Title: Macaca mulatta LTBP4 (Latent-transforming growth factor beta-binding protein 4)

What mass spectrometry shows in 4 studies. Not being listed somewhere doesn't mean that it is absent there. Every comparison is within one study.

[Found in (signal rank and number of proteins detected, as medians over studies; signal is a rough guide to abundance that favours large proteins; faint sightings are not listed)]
- aortic arch | #100 of 4800 (1 study)
- carotid artery | #180 of 4500 (1 study)
- femoral artery | #430 of 3500 (1 study)
- femoral vein | #490 of 3300 (1 study)
- fallopian tube | #690 of 6400 (1 study)
- lung | #760 of 6200 (1 study)
- uterus | #740 of 4800 (1 study)
- cerebrospinal fluid | #310 of 750 (1 study)
- stomach | #1000 of 6600 (1 study)
- ovary | #900 of 4400 (1 study)
- thyroid gland | #1000 of 5000 (1 study)
- ileocecum | #1200 of 5300 (1 study)
- cecum | #1400 of 6500 (1 study)
- adrenal gland | #1600 of 7100 (1 study)
- skin of back | #1800 of 5300 (1 study)
- seminal plasma | #1100 of 1600 (1 study)
- pituitary gland | #2600 of 7200 (1 study)
- duodenum | #2800 of 5900 (1 study)
- spleen | #3600 of 6400 (1 study)

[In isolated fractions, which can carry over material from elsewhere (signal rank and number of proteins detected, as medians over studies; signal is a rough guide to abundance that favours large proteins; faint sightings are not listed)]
- amniotic fluid, depleted of abundant proteins | #330 of 1300 (1 study)